# LIMS1, LIM and senescent cell antigen-like-containing domain protein, Equus caballus

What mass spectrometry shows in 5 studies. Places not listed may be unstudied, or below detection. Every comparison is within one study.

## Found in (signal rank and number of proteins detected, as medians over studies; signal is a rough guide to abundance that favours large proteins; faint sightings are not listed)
  common digital extensor tendon	rank 390 of 3800 (1 study)
  superficial digital flexor tendon	rank 420 of 4600 (1 study)
  deep digital flexor tendon	rank 560 of 3900 (1 study)
  myofibroblasts	rank 790 of 3200 (1 study)
  articular cartilage	rank 780 of 3000 (1 study)
  right ventricle	rank 1200 of 4600 (1 study)
  left atrium	rank 1200 of 3800 (2 studies, 990 to 1400)
  right atrium	rank 1400 of 3900 (2 studies, 1300 to 1500)
  left ventricle	rank 1400 of 3600 (2 studies, 1100 to 1600)